**Felis catus Translocon-associated protein subunit alpha (SSR1)**

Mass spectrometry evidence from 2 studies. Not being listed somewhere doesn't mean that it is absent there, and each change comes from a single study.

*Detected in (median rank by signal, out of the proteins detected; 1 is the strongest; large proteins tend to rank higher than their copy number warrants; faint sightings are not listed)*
connective tissue; no. 350 of 1800 (1 study)
skeletal muscle; no. 1000 of 2100 (1 study)
oocytes; no. 1300 of 3200 (1 study)